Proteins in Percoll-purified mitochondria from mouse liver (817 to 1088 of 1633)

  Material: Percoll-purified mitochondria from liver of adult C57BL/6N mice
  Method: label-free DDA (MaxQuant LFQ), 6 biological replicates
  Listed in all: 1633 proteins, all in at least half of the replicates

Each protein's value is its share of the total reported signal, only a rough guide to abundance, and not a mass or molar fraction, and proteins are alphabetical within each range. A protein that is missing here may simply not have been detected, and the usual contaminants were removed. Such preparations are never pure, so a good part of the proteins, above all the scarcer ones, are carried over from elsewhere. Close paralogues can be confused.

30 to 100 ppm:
gene,known location
Aars2,mitochondrion
Abcd1,peroxisome and mitochondrion
Abcd2,peroxisome
Acot8,peroxisome
Acot9,mitochondrion
Acox3,peroxisome
Aldh1a1,cytoplasm and cytosol
Apmap,membrane
Apoa2,secreted
Apoh,secreted
Arl8b,late endosome membrane and lysosome
Armc1,cytoplasm and mitochondrion
Asph,endoplasmic reticulum and sarcoplasmic reticulum membrane
Atl3,endoplasmic reticulum
Atp11c,cell membrane and endoplasmic reticulum
Atp2a1,endoplasmic reticulum and sarcoplasmic reticulum membrane
Atp6v0d1,membrane and lysosome
Atpaf2,mitochondrion
B2m,secreted
Bche,secreted
Bcs1l,mitochondrion
Bola3,mitochondrion
Bsg,cell membrane and photoreceptor inner segment
C4b,secreted and cell surface
Ccdc90b,mitochondrion
Ces1e,endoplasmic reticulum and microsome membrane
Cmbl,cytoplasm and cytosol
Cox15,mitochondrion
Cox7a2l,mitochondrion
Ctsf,lysosome
Ctsl,lysosome and apical cell membrane
Cyp17a1,endoplasmic reticulum and microsome membrane
Cyp2c67,
Cyp51a1,endoplasmic reticulum and microsome membrane
Dcakd,
Ddt,cytoplasm
Dhcr24,endoplasmic reticulum and Golgi
Dhodh,mitochondrion
Dhrs7b,endoplasmic reticulum
Diablo,mitochondrion and cytoplasm
Dmac1,mitochondrion
Dnajc19,mitochondrion
Dpp7,lysosome and cytoplasmic vesicle
Ears2,mitochondrion
Echdc1,cytoplasm and cytosol
Eef2,cytoplasm and nucleus
Elovl2,endoplasmic reticulum
Emc1,endoplasmic reticulum
Erp29,endoplasmic reticulum and melanosome
Fads2,endoplasmic reticulum
Fam210b,mitochondrion
Fbp1,
Fhit,cytoplasm and nucleus
Flad1,cytoplasm
Fmo4,microsome membrane and endoplasmic reticulum
Gadd45gip1,mitochondrion and nucleus
Gba1,lysosome
Ghitm,mitochondrion
Glul,cytoplasm and cytosol
Gnb1,
Grn,secreted and lysosome
Grsf1,mitochondrion
Gstp1/Gstp2,cytoplasm and mitochondrion
Gys2,
Hacd2,endoplasmic reticulum
Hacd3,endoplasmic reticulum
Hars2,mitochondrion
Hax1,mitochondrion and endoplasmic reticulum
Hexa,lysosome
Hp,secreted
Hsd17b6,microsome membrane and early endosome membrane
Iah1,
Idi1,
Iqgap2,
Isca2,mitochondrion
Iyd,cell membrane and cytoplasmic vesicle membrane
Krt18,nucleus and cytoplasm
Krt8,cytoplasm and nucleus
Lias,mitochondrion
Lmf1,endoplasmic reticulum
Lrpap1,rough endoplasmic reticulum lumen and endoplasmic reticulum
Man2b2,secreted
Manba,lysosome
Mat1a,
Mbl2,secreted
Mcfd2,endoplasmic reticulum and Golgi
Mcu,mitochondrion
Mfn1,mitochondrion
Mgst3,mitochondrion
Mia2,endoplasmic reticulum
Mrpl16,mitochondrion
Mrpl17,mitochondrion
Mrpl19,mitochondrion
Mrpl22,mitochondrion
Mrpl24,mitochondrion
Mrpl28,mitochondrion
Mrpl38,mitochondrion
Mrpl4,mitochondrion
Mrpl47,mitochondrion
Mrpl48,mitochondrion
Mrpl49,mitochondrion
Mrpl50,mitochondrion
Mrpl58,mitochondrion
Mrpl9,mitochondrion
Mrps10,mitochondrion
Mrps16,mitochondrion
Mrps25,mitochondrion
Mtif2,mitochondrion
Myl6,
Naglu,
Nars2,mitochondrion
Nat8f1,membrane
Ndufaf7,mitochondrion
Nln,mitochondrion and cytoplasm
Nme3,mitochondrion and cytoplasm
Nmnat3,mitochondrion
Nubpl,mitochondrion
Pa2g4,cytoplasm and nucleus
Pafah2,cytoplasm and membrane
Pcyox1,lysosome
Pdp2,mitochondrion
Pdzk1,membrane and cell membrane
Pex16,peroxisome
Pex26,peroxisome
Plbd2,lysosome
Plg,secreted
Ppm1k,mitochondrion
Prdx6,cytoplasm and lysosome
Preb,endoplasmic reticulum and nucleus
Prxl2a,cytoplasm and secreted
Ptpmt1,mitochondrion
Rab11b,recycling endosome membrane and cytoplasmic vesicle
Rab18,endoplasmic reticulum and Golgi
Rab1b,cytoplasm and membrane
Rab5a,cell membrane and early endosome membrane
Rab5c,cell membrane and early endosome membrane
Rab6a,Golgi and cytoplasmic vesicle
Rdh11,endoplasmic reticulum
Rdh16f2,
Rdx,cell membrane and cytoplasm
Retsat,endoplasmic reticulum
Rexo2,mitochondrion and cytoplasm
Rhot1,mitochondrion
Rhot2,mitochondrion
Rmnd1,mitochondrion
Romo1,mitochondrion
Rpl10/Rpl10l,cytoplasm
Rpl11,nucleus and nucleolus
Rpl14,cytoplasm
Rpl21,cytoplasm and cytosol
Rpl22,cytoplasm
Rpl23,cytoplasm
Rpl27a,cytoplasm
Rpl30,cytoplasm
Rpl32,cytoplasm
Rpl35a,cytoplasm
Rpl9,cytoplasm
Scd1/Scd3/Scd2,endoplasmic reticulum and microsome membrane
Sdf2l1,endoplasmic reticulum
Sdhaf2,mitochondrion
Sec11a,endoplasmic reticulum
Sec22b,endoplasmic reticulum and Golgi
Sec61g,endoplasmic reticulum
Serhl,cytoplasm and perinuclear region
Serpinc1,secreted and extracellular space
Sirt3,mitochondrion and cytoplasm
Slc25a51,mitochondrion
Slc37a4,
Spcs3,endoplasmic reticulum
Stmp1,mitochondrion
Stom,cell membrane and cytoplasm
Stt3b,endoplasmic reticulum
Supv3l1,nucleus and mitochondrion
Surf1,mitochondrion
Tcirg1,
Tha1,
Timm21,mitochondrion
Timm23,mitochondrion
Timm29,mitochondrion
Timmdc1,mitochondrion
Tm7sf2,endoplasmic reticulum and microsome membrane
Tmed4,endoplasmic reticulum
Tmem11,mitochondrion
Tmem126a,mitochondrion
Tomm20,mitochondrion
Tomm5,mitochondrion
Trabd,
Trim14,mitochondrion and cytoplasmic vesicle
Trmt10c,mitochondrion
Tspo,mitochondrion and membrane
Tstd3,
Ufl1,endoplasmic reticulum and cytoplasm
Ugt1a6b,
Vcp,cytoplasm and cytosol

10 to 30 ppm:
gene,known location
Adck5,membrane
Ahsg,secreted
Asgr1,membrane
Asl,
Cbs,cytoplasm and nucleus
Cers2,endoplasmic reticulum
Comtd1,membrane
Coq8b,mitochondrion and cytoplasm
Cyp4a10,endoplasmic reticulum and microsome membrane
Dars2,mitochondrion
Ddrgk1,endoplasmic reticulum
Dtymk,
Egfr,cell membrane and endoplasmic reticulum
Emc2,endoplasmic reticulum
Emc8,endoplasmic reticulum
Etfrf1,mitochondrion
Fads1,endoplasmic reticulum and mitochondrion
Fah,
Fars2,mitochondrion
Fn1,secreted and extracellular space
Gatb,mitochondrion
Gnai2,cytoplasm and cytoskeleton
Gpld1,secreted
H2-D1,membrane
Haao,cytoplasm and cytosol
Hmox2,microsome membrane and endoplasmic reticulum
Igha,
Kng1,secreted and extracellular space
Lamtor5,lysosome and cytoplasm
Magt1,cell membrane and endoplasmic reticulum
Me2,mitochondrion
Mpv17,mitochondrion
Mrpl14,mitochondrion
Mrpl21,mitochondrion
Mrpl27,mitochondrion
Mrpl3,mitochondrion
Mrpl32,mitochondrion
Mrpl55,mitochondrion
Mrps17,mitochondrion
Mrps18b,mitochondrion
Mrps2,mitochondrion
Mrps21,mitochondrion
Mrps24,mitochondrion
Msn,cell membrane and cytoplasm
Msrb2,mitochondrion
Mug2,secreted
Myl12b,
Ndrg2,cytoplasm and perinuclear region
Ndufaf6,mitochondrion
Pisd,mitochondrion and cytoplasm
Pnpo,
Pon2,membrane
Prcp,lysosome
Pxmp4,peroxisome
Rab8a,cell membrane and Golgi
Rdh13,mitochondrion
Rnaset2b/Rnaset2a,secreted and lysosome
Rpl34,cytoplasm and cytosol
Rpl36a,cytoplasm
Rps9,cytoplasm and nucleus
Rtn4,endoplasmic reticulum and cell membrane
Sco2,mitochondrion
Sdr39u1,
Serpina1e,secreted
Sigmar1,nucleus and cytoplasmic vesicle
Soat2,endoplasmic reticulum
Spcs1,endoplasmic reticulum
Tefm,mitochondrion
Them4,cell membrane and cell projection
Tmco1,endoplasmic reticulum and Golgi
Tmed5,endoplasmic reticulum and Golgi
Tmed7,
Tmlhe,mitochondrion
Trnt1,mitochondrion and cytoplasm
Tysnd1,peroxisome
Uqcc3,mitochondrion
Uqcc5,mitochondrion
Zmpste24,endoplasmic reticulum and nucleus